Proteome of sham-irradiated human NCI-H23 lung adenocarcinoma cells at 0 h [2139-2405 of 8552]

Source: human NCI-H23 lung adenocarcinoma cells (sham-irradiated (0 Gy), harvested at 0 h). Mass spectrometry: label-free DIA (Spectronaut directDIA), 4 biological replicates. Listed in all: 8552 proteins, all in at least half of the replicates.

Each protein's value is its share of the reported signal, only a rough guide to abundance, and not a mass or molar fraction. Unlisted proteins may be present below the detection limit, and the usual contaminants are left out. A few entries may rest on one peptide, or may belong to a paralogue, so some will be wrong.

| rank | gene | name | share (ppm) | detected in |
| --- | --- | --- | --- | --- |
| 2139 | NCOA5 | Nuclear receptor coactivator 5 | 57 | 4/4 |
| 2140 | DNASE2 | Deoxyribonuclease-2-alpha | 57 | 4/4 |
| 2141 | HEBP1 | Heme-binding protein 1 | 57 | 4/4 |
| 2142 | BAG2 | BAG family molecular chaperone regulator 2 | 56 | 4/4 |
| 2143 | COPS2 | COP9 signalosome complex subunit 2 | 56 | 4/4 |
| 2144 | PEG10 | Retrotransposon-derived protein PEG10 | 56 | 4/4 |
| 2145 | CHCHD1 | Small ribosomal subunit protein mS37 | 56 | 4/4 |
| 2146 | SLIT1 | Slit homolog 1 protein | 56 | 4/4 |
| 2147 | PRDX2 | Peroxiredoxin-2 | 56 | 4/4 |
| 2148 | FIP1L1 | Pre-mRNA 3'-end-processing factor FIP1 | 56 | 4/4 |
| 2149 | PRKAA1 | 5'-AMP-activated protein kinase catalytic subunit alpha-1 | 56 | 4/4 |
| 2150 | STX8 | Syntaxin-8 | 56 | 4/4 |
| 2151 | LLPH | Protein LLP homolog | 56 | 4/4 |
| 2152 | BAX | Apoptosis regulator BAX | 56 | 4/4 |
| 2153 | HNRNPA1L3 | Heterogeneous nuclear ribonucleoprotein A1-like 3 | 56 | 4/4 |
| 2154 | UBR4 | E3 ubiquitin-protein ligase UBR4 | 56 | 4/4 |
| 2155 | ARHGEF2 | Rho guanine nucleotide exchange factor 2 | 56 | 4/4 |
| 2156 | SCO2 | Protein SCO2 homolog, mitochondrial | 56 | 4/4 |
| 2157 | ALG11 | GDP-Man:Man(3)GlcNAc(2)-PP-Dol alpha-1,2-mannosyltransferase | 56 | 4/4 |
| 2158 | ODAD3 | Outer dynein arm-docking complex subunit 3 | 56 | 4/4 |
| 2159 | SLC39A3 | Zinc transporter ZIP3 | 56 | 4/4 |
| 2160 | DHTKD1 | 2-oxoadipate dehydrogenase complex component E1 | 56 | 4/4 |
| 2161 | PTP4A2 | Protein tyrosine phosphatase type IVA 2 | 55 | 4/4 |
| 2162 | CD320 | CD320 antigen | 55 | 4/4 |
| 2163 | MARS2 | Methionine--tRNA ligase, mitochondrial | 55 | 4/4 |
| 2164 | SLC35F6 | Solute carrier family 35 member F6 | 55 | 4/4 |
| 2165 | LIG3 | DNA ligase 3 | 55 | 4/4 |
| 2166 | MAVS | Mitochondrial antiviral-signaling protein | 55 | 4/4 |
| 2167 | NAA50 | N-alpha-acetyltransferase 50 | 55 | 4/4 |
| 2168 | AGPAT5 | 1-acyl-sn-glycerol-3-phosphate acyltransferase epsilon | 55 | 4/4 |
| 2169 | RNPEP | Aminopeptidase B | 55 | 4/4 |
| 2170 | COQ8A | Atypical kinase COQ8A, mitochondrial | 55 | 4/4 |
| 2171 | KIF2A | Kinesin-like protein KIF2A | 55 | 4/4 |
| 2172 | SUPT5H | Transcription elongation factor SPT5 | 55 | 4/4 |
| 2173 | NAGA | Alpha-N-acetylgalactosaminidase | 55 | 4/4 |
| 2174 | PSMB9 | Proteasome subunit beta type-9 | 55 | 4/4 |
| 2175 | TRIM25 | E3 ubiquitin/ISG15 ligase TRIM25 | 55 | 4/4 |
| 2176 | TIMM8B | Mitochondrial import inner membrane translocase subunit | 55 | 4/4 |
| 2177 | THOC1 | THO complex subunit 1 | 55 | 4/4 |
| 2178 | GOSR1 | Golgi SNAP receptor complex member 1 | 55 | 4/4 |
| 2179 | HTRA2 | Serine protease HTRA2, mitochondrial | 55 | 4/4 |
| 2180 | RFC1 | Replication factor C subunit 1 | 55 | 4/4 |
| 2181 | YAP1 | Transcriptional coactivator YAP1 | 55 | 4/4 |
| 2182 | SLC38A1 | Sodium-coupled neutral amino acid symporter 1 | 55 | 4/4 |
| 2183 | PTPA | Serine/threonine-protein phosphatase 2A activator | 55 | 4/4 |
| 2184 | WLS | Protein wntless homolog | 55 | 4/4 |
| 2185 | MORF4L2 | Mortality factor 4-like protein 2 | 55 | 4/4 |
| 2186 | TXNL1 | Thioredoxin-like protein 1 | 55 | 4/4 |
| 2187 | TSG101 | Tumor susceptibility gene 101 protein | 54 | 4/4 |
| 2188 | PNPLA6 | Patatin-like phospholipase domain-containing protein 6 | 54 | 4/4 |
| 2189 | TRAPPC5 | Trafficking protein particle complex subunit 5 | 54 | 4/4 |
| 2190 | H0YIV9 | Glutamyl-tRNA(Gln) amidotransferase subunit C, mitochondrial | 54 | 4/4 |
| 2191 | DHX36 | ATP-dependent DNA/RNA helicase DHX36 | 54 | 4/4 |
| 2192 | SMPD4 | Sphingomyelin phosphodiesterase 4 | 54 | 4/4 |
| 2193 | TIMM17B | Mitochondrial import inner membrane translocase subunit Tim17-B | 54 | 4/4 |
| 2194 | CLCN7 | H(+)/Cl(-) exchange transporter 7 | 54 | 4/4 |
| 2195 | TOR1B | Torsin-1B | 54 | 4/4 |
| 2196 | PRCP | Lysosomal Pro-X carboxypeptidase | 54 | 4/4 |
| 2197 | PYGB | Glycogen phosphorylase, brain form | 54 | 4/4 |
| 2198 | H2AX | Histone H2AX | 54 | 4/4 |
| 2199 | MRPL34 | Large ribosomal subunit protein bL34m | 54 | 4/4 |
| 2200 | ERGIC1 | Endoplasmic reticulum-Golgi intermediate compartment protein 1 | 54 | 4/4 |
| 2201 | COA3 | Cytochrome c oxidase assembly factor 3 homolog, mitochondrial | 54 | 4/4 |
| 2202 | UBXN4 | UBX domain-containing protein 4 | 54 | 4/4 |
| 2203 | GATB | Glutamyl-tRNA(Gln) amidotransferase subunit B, mitochondrial | 54 | 4/4 |
| 2204 | DDX52 | Probable ATP-dependent RNA helicase DDX52 | 54 | 4/4 |
| 2205 | RAB5B | Ras-related protein Rab-5B | 54 | 4/4 |
| 2206 | PPCS | Phosphopantothenate--cysteine ligase | 54 | 4/4 |
| 2207 | GOLGA2 | Golgin A2 | 54 | 4/4 |
| 2208 | HCCS | Holocytochrome c-type synthase | 54 | 4/4 |
| 2209 | ITSN2 | Intersectin-2 | 54 | 4/4 |
| 2210 | MAK16 | Protein MAK16 homolog | 54 | 4/4 |
| 2211 | MTIF2 | Translation initiation factor IF-2, mitochondrial | 54 | 4/4 |
| 2212 | THOC3 | THO complex subunit 3 | 54 | 4/4 |
| 2213 | PHLDA2 | Pleckstrin homology-like domain family A member 2 | 53 | 4/4 |
| 2214 | IGBP1 | Immunoglobulin-binding protein 1 | 53 | 4/4 |
| 2215 | CLNS1A | Methylosome subunit pICln | 53 | 4/4 |
| 2216 | STARD3NL | STARD3 N-terminal-like protein | 53 | 4/4 |
| 2217 | ROMO1 | Reactive oxygen species modulator 1 | 53 | 4/4 |
| 2218 | U2SURP | U2 snRNP-associated SURP motif-containing protein | 53 | 4/4 |
| 2219 | CISD1 | CDGSH iron-sulfur domain-containing protein 1 | 53 | 4/4 |
| 2220 | RAP1A | Ras-related protein Rap-1A | 53 | 4/4 |
| 2221 | FUT8 | Alpha-(1,6)-fucosyltransferase | 53 | 4/4 |
| 2222 | CNOT2 | CCR4-NOT transcription complex subunit 2 | 53 | 4/4 |
| 2223 | AAK1 | AP2 associated kinase 1 | 53 | 4/4 |
| 2224 | SLC27A4 | Long-chain fatty acid transport protein 4 | 53 | 4/4 |
| 2225 | WRAP73 | WD repeat-containing protein WRAP73 | 53 | 4/4 |
| 2226 | MB21D2 | Nucleotidyltransferase MB21D2 | 53 | 4/4 |
| 2227 | COX7B | Cytochrome c oxidase subunit 7B, mitochondrial | 53 | 4/4 |
| 2228 | MAGED2 | Melanoma-associated antigen D2 | 53 | 4/4 |
| 2229 | GMFB | Glia maturation factor beta | 53 | 4/4 |
| 2230 | ORC4 | Origin recognition complex subunit 4 | 53 | 4/4 |
| 2231 | TUSC3 | Dolichyl-diphosphooligosaccharide--protein glycosyltransferase subunit TUSC3 | 53 | 4/4 |
| 2232 | DNAJC13 | DnaJ homolog subfamily C member 13 | 53 | 4/4 |
| 2233 | IGF2R | Cation-independent mannose-6-phosphate receptor | 53 | 4/4 |
| 2234 | MFF | Mitochondrial fission factor | 53 | 4/4 |
| 2235 | PFKL | ATP-dependent 6-phosphofructokinase, liver type | 53 | 4/4 |
| 2236 | ARL2 | ADP-ribosylation factor-like protein 2 | 53 | 4/4 |
| 2237 | RDH10 | Retinol dehydrogenase 10 | 53 | 4/4 |
| 2238 | RAD21 | Double-strand-break repair protein rad21 homolog | 53 | 4/4 |
| 2239 | CMPK1 | UMP-CMP kinase | 53 | 4/4 |
| 2240 | STAG2 | Cohesin subunit SA-2 | 53 | 4/4 |
| 2241 | ATPAF1 | ATP synthase mitochondrial F1 complex assembly factor 1 | 53 | 4/4 |
| 2242 | FHOD1 | FH1/FH2 domain-containing protein 1 | 52 | 4/4 |
| 2243 | H3C15 | Histone H3.2 | 52 | 4/4 |
| 2244 | DCTN3 | Dynactin subunit 3 | 52 | 4/4 |
| 2245 | TMEM63A | Mechanosensitive cation channel TMEM63A | 52 | 4/4 |
| 2246 | LNPK | Endoplasmic reticulum junction formation protein lunapark | 52 | 4/4 |
| 2247 | USP10 | Ubiquitin carboxyl-terminal hydrolase 10 | 52 | 4/4 |
| 2248 | UQCC1 | Ubiquinol-cytochrome c reductase complex assembly factor 1 | 52 | 4/4 |
| 2249 | RFC3 | Replication factor C subunit 3 | 52 | 4/4 |
| 2250 | GTF2A2 | Transcription initiation factor IIA subunit 2 | 52 | 4/4 |
| 2251 | CNNM4 | Metal transporter CNNM4 | 52 | 4/4 |
| 2252 | ABCC1 | Multidrug resistance-associated protein 1 | 52 | 4/4 |
| 2253 | CSNK1A1 | Casein kinase I isoform alpha | 52 | 4/4 |
| 2254 | CBX5 | Chromobox protein homolog 5 | 52 | 4/4 |
| 2255 | NRM | Nurim | 52 | 4/4 |
| 2256 | PDS5B | Sister chromatid cohesion protein PDS5 homolog B | 52 | 4/4 |
| 2257 | GTF3C5 | General transcription factor 3C polypeptide 5 | 52 | 4/4 |
| 2258 | GEMIN5 | Gem-associated protein 5 | 52 | 4/4 |
| 2259 | SLC25A44 | Solute carrier family 25 member 44 | 52 | 4/4 |
| 2260 | EXOC1 | Exocyst complex component 1 | 52 | 4/4 |
| 2261 | MIA2 | Melanoma inhibitory activity protein 2 | 51 | 4/4 |
| 2262 | NOP16 | Nucleolar protein 16 | 51 | 4/4 |
| 2263 | STRBP | Spermatid perinuclear RNA-binding protein | 51 | 4/4 |
| 2264 | DFFA | DNA fragmentation factor subunit alpha | 51 | 4/4 |
| 2265 | TRIP12 | E3 ubiquitin-protein ligase | 51 | 4/4 |
| 2266 | RECQL5 | ATP-dependent DNA helicase Q5 | 51 | 4/4 |
| 2267 | HLA-A | HLA class I histocompatibility antigen, A alpha chain | 51 | 4/4 |
| 2268 | PDPR | Pyruvate dehydrogenase phosphatase regulatory subunit, mitochondrial | 51 | 4/4 |
| 2269 | HK2 | Hexokinase-2 | 51 | 4/4 |
| 2270 | FAM98A | Protein FAM98A | 51 | 4/4 |
| 2271 | SGSM2 | Small G protein signaling modulator 2 | 51 | 3/4 |
| 2272 | DDX50 | ATP-dependent RNA helicase DDX50 | 51 | 4/4 |
| 2273 | CAPRIN1 | Caprin-1 | 51 | 4/4 |
| 2274 | GGCX | Vitamin K-dependent gamma-carboxylase | 51 | 4/4 |
| 2275 | DDX20 | Probable ATP-dependent RNA helicase DDX20 | 51 | 4/4 |
| 2276 | CCDC124 | Coiled-coil domain-containing protein 124 | 51 | 4/4 |
| 2277 | INTS13 | Integrator complex subunit 13 | 51 | 4/4 |
| 2278 | SYVN1 | E3 ubiquitin-protein ligase synoviolin | 51 | 4/4 |
| 2279 | MAP7D1 | MAP7 domain-containing protein 1 | 51 | 4/4 |
| 2280 | ADAM17 | Disintegrin and metalloproteinase domain-containing protein 17 | 51 | 4/4 |
| 2281 | USP9X | Ubiquitin carboxyl-terminal hydrolase 9X | 51 | 4/4 |
| 2282 | INTS11 | Integrator complex subunit 11 | 51 | 4/4 |
| 2283 | LARP4B | La-related protein 4B | 51 | 4/4 |
| 2284 | FNDC3B | Fibronectin type III domain-containing protein 3B | 51 | 4/4 |
| 2285 | CRAT | Carnitine O-acetyltransferase | 51 | 4/4 |
| 2286 | HLTF | Helicase-like transcription factor | 51 | 4/4 |
| 2287 | CHERP | Calcium homeostasis endoplasmic reticulum protein | 51 | 4/4 |
| 2288 | TOP2B | DNA topoisomerase 2-beta | 51 | 4/4 |
| 2289 | SNX27 | Sorting nexin-27 | 51 | 4/4 |
| 2290 | SIPA1 | Signal-induced proliferation-associated protein 1 | 51 | 4/4 |
| 2291 | JUP | Junction plakoglobin | 51 | 4/4 |
| 2292 | TMEM209 | Transmembrane protein 209 | 51 | 4/4 |
| 2293 | SLC39A10 | Zinc transporter ZIP10 | 51 | 4/4 |
| 2294 | TMX2 | Thioredoxin-related transmembrane protein 2 | 51 | 4/4 |
| 2295 | TMEM87B | Transmembrane protein 87B | 51 | 4/4 |
| 2296 | DHCR24 | Delta(24)-sterol reductase | 51 | 4/4 |
| 2297 | ATP6V1E1 | V-type proton ATPase subunit E 1 | 50 | 4/4 |
| 2298 | SLC37A3 | Sugar phosphate exchanger 3 | 50 | 4/4 |
| 2299 | EXOSC10 | Exosome complex component 10 | 50 | 4/4 |
| 2300 | GORASP2 | Golgi reassembly-stacking protein 2 | 50 | 4/4 |
| 2301 | CPD | Carboxypeptidase D | 50 | 4/4 |
| 2302 | PSMD10 | 26S proteasome non-ATPase regulatory subunit 10 | 50 | 4/4 |
| 2303 | TUBGCP2 | Gamma-tubulin complex component 2 | 50 | 4/4 |
| 2304 | EMC10 | ER membrane protein complex subunit 10 | 50 | 4/4 |
| 2305 | FOXRED1 | FAD-dependent oxidoreductase domain-containing protein 1 | 50 | 4/4 |
| 2306 | EXOSC1 | Exosome complex component CSL4 | 50 | 4/4 |
| 2307 | PBXIP1 | Pre-B-cell leukemia transcription factor-interacting protein 1 | 50 | 4/4 |
| 2308 | USO1 | General vesicular transport factor p115 | 50 | 4/4 |
| 2309 | CD81 | CD81 antigen | 50 | 4/4 |
| 2310 | ZCCHC8 | Zinc finger CCHC domain-containing protein 8 | 50 | 4/4 |
| 2311 | EPN2 | Epsin-2 | 50 | 4/4 |
| 2312 | POLD2 | DNA polymerase delta subunit 2 | 50 | 4/4 |
| 2313 | PPP1R12A | Protein phosphatase 1 regulatory subunit 12A | 50 | 4/4 |
| 2314 | LETMD1 | LETM1 domain-containing protein 1 | 50 | 4/4 |
| 2315 | LSM14B | LSM family member 14B | 50 | 4/4 |
| 2316 | ARMCX3 | Armadillo repeat-containing X-linked protein 3 | 50 | 4/4 |
| 2317 | PLXNA1 | Plexin-A1 | 50 | 4/4 |
| 2318 | TNKS1BP1 | 182 kDa tankyrase-1-binding protein | 50 | 4/4 |
| 2319 | SNAP23 | Synaptosomal-associated protein 23 | 50 | 4/4 |
| 2320 | MED16 | Mediator of RNA polymerase II transcription subunit 16 | 50 | 4/4 |
| 2321 | SYAP1 | Synapse-associated protein 1 | 50 | 4/4 |
| 2322 | CHMP6 | Charged multivesicular body protein 6 | 50 | 4/4 |
| 2323 | MMAB | Corrinoid adenosyltransferase MMAB | 50 | 4/4 |
| 2324 | RPA3 | Replication protein A 14 kDa subunit | 50 | 4/4 |
| 2325 | BCAP29 | B-cell receptor-associated protein 29 | 50 | 4/4 |
| 2326 | SEC24B | Protein transport protein Sec24B | 50 | 4/4 |
| 2327 | NUP85 | Nuclear pore complex protein Nup85 | 50 | 4/4 |
| 2328 | SARS2 | Serine--tRNA ligase, mitochondrial | 50 | 4/4 |
| 2329 | CSK | Tyrosine-protein kinase CSK | 49 | 4/4 |
| 2330 | BPNT2 | Golgi-resident adenosine 3',5'-bisphosphate 3'-phosphatase | 49 | 4/4 |
| 2331 | APH1A | Gamma-secretase subunit APH-1A | 49 | 4/4 |
| 2332 | VTI1B | Vesicle transport through interaction with t-SNAREs homolog 1B | 49 | 4/4 |
| 2333 | COMMD2 | COMM domain-containing protein 2 | 49 | 4/4 |
| 2334 | AURKB | Aurora kinase B | 49 | 4/4 |
| 2335 | SNAP29 | Synaptosomal-associated protein 29 | 49 | 4/4 |
| 2336 | L1CAM | Neural cell adhesion molecule L1 | 49 | 4/4 |
| 2337 | LYPLAL1 | Lysophospholipase-like protein 1 | 49 | 4/4 |
| 2338 | NOP53 | Ribosome biogenesis protein NOP53 | 49 | 4/4 |
| 2339 | CUL2 | Cullin-2 | 49 | 4/4 |
| 2340 | TRIP10 | Cdc42-interacting protein 4 | 49 | 4/4 |
| 2341 | PPM1B | Protein phosphatase 1B | 49 | 4/4 |
| 2342 | CLP1 | Polyribonucleotide 5'-hydroxyl-kinase Clp1 | 49 | 4/4 |
| 2343 | NELFE | Negative elongation factor E | 49 | 4/4 |
| 2344 | KIAA2013 | Uncharacterized protein KIAA2013 | 49 | 4/4 |
| 2345 | ALG5 | Dolichyl-phosphate beta-glucosyltransferase | 49 | 4/4 |
| 2346 | NAPA | Alpha-soluble NSF attachment protein | 49 | 4/4 |
| 2347 | ORC5 | Origin recognition complex subunit 5 | 49 | 4/4 |
| 2348 | NAMPT | Nicotinamide phosphoribosyltransferase | 49 | 4/4 |
| 2349 | SOD2 | Superoxide dismutase [Mn], mitochondrial | 49 | 4/4 |
| 2350 | KIF11 | Kinesin-like protein KIF11 | 49 | 4/4 |
| 2351 | ATRAID | All-trans retinoic acid-induced differentiation factor | 49 | 4/4 |
| 2352 | OARD1 | ADP-ribose glycohydrolase OARD1 | 49 | 4/4 |
| 2353 | SLC5A6 | Sodium-dependent multivitamin transporter | 49 | 4/4 |
| 2354 | GIGYF2 | GRB10-interacting GYF protein 2 | 49 | 4/4 |
| 2355 | PTMA | Prothymosin alpha | 49 | 4/4 |
| 2356 | CYP20A1 | Cytochrome P450 20A1 | 49 | 4/4 |
| 2357 | HLA-B | HLA class I histocompatibility antigen, B alpha chain | 49 | 4/4 |
| 2358 | IPO9 | Importin-9 | 49 | 4/4 |
| 2359 | SELENOF | Selenoprotein F | 49 | 4/4 |
| 2360 | TACO1 | Translational activator of cytochrome c oxidase 1 | 49 | 4/4 |
| 2361 | CTSA | Lysosomal protective protein | 49 | 4/4 |
| 2362 | LRRC40 | Leucine-rich repeat-containing protein 40 | 48 | 4/4 |
| 2363 | IDE | Insulin-degrading enzyme | 48 | 4/4 |
| 2364 | PLXNB2 | Plexin-B2 | 48 | 4/4 |
| 2365 | NDUFS5 | NADH dehydrogenase [ubiquinone] iron-sulfur protein 5 | 48 | 4/4 |
| 2366 | SNX2 | Sorting nexin-2 | 48 | 4/4 |
| 2367 | WNK1 | Serine/threonine-protein kinase WNK1 | 48 | 4/4 |
| 2368 | MRPL35 | Large ribosomal subunit protein bL35m | 48 | 4/4 |
| 2369 | UBAC2 | Ubiquitin-associated domain-containing protein 2 | 48 | 4/4 |
| 2370 | EXOC3 | Exocyst complex component 3 | 48 | 4/4 |
| 2371 | ATAD3B | ATPase family AAA domain-containing protein 3B | 48 | 4/4 |
| 2372 | CAB39 | Calcium-binding protein 39 | 48 | 4/4 |
| 2373 | CYB561D2 | Transmembrane reductase CYB561D2 | 48 | 4/4 |
| 2374 | TAF9 | Transcription initiation factor TFIID subunit 9 | 48 | 4/4 |
| 2375 | LYPLA2 | Acyl-protein thioesterase 2 | 48 | 4/4 |
| 2376 | NIFK | MKI67 FHA domain-interacting nucleolar phosphoprotein | 48 | 4/4 |
| 2377 | SPC24 | Kinetochore protein Spc24 | 48 | 4/4 |
| 2378 | CDC20 | Cell division cycle protein 20 homolog | 48 | 4/4 |
| 2379 | SDHC | Succinate dehydrogenase cytochrome b560 subunit, mitochondrial | 48 | 4/4 |
| 2380 | FANCI | Fanconi anemia group I protein | 48 | 4/4 |
| 2381 | IWS1 | Protein IWS1 homolog | 48 | 4/4 |
| 2382 | CPNE8 | Copine-8 | 48 | 4/4 |
| 2383 | SRSF9 | Serine/arginine-rich splicing factor 9 | 48 | 4/4 |
| 2384 | GTF3C3 | General transcription factor 3C polypeptide 3 | 48 | 4/4 |
| 2385 | CLPTM1L | Lipid scramblase CLPTM1L | 48 | 4/4 |
| 2386 | EPS15L1 | Epidermal growth factor receptor substrate 15-like 1 | 48 | 4/4 |
| 2387 | GNPDA1 | Glucosamine-6-phosphate deaminase 1 | 48 | 4/4 |
| 2388 | STXBP1 | Syntaxin-binding protein 1 | 48 | 4/4 |
| 2389 | GNL3 | Guanine nucleotide-binding protein-like 3 | 48 | 4/4 |
| 2390 | CNN1 | Calponin-1 | 48 | 4/4 |
| 2391 | ATP2C1 | Calcium-transporting ATPase type 2C member 1 | 48 | 4/4 |
| 2392 | GNL2 | Nucleolar GTP-binding protein 2 | 48 | 4/4 |
| 2393 | MYL7 | Myosin regulatory light chain 2, atrial isoform | 48 | 4/4 |
| 2394 | DLG1 | Disks large homolog 1 | 48 | 4/4 |
| 2395 | TRABD | TraB domain-containing protein | 48 | 4/4 |
| 2396 | SHMT1 | Serine hydroxymethyltransferase, cytosolic | 47 | 4/4 |
| 2397 | FXR2 | FMR1 autosomal homolog 2 | 47 | 4/4 |
| 2398 | ABI2 | Abl interactor 2 | 47 | 4/4 |
| 2399 | MARCKSL1 | MARCKS-related protein | 47 | 4/4 |
| 2400 | DPAGT1 | UDP-N-acetylglucosamine--dolichyl-phosphate N-acetylglucosaminephosphotransferase | 47 | 4/4 |
| 2401 | EIF3K | Eukaryotic translation initiation factor 3 subunit K | 47 | 4/4 |
| 2402 | PSME3 | Proteasome activator complex subunit 3 | 47 | 4/4 |
| 2403 | CTSC | Dipeptidyl peptidase 1 | 47 | 4/4 |
| 2404 | CSRP2 | Cysteine and glycine-rich protein 2 | 47 | 4/4 |
| 2405 | VKORC1 | Vitamin K epoxide reductase complex subunit 1 | 47 | 4/4 |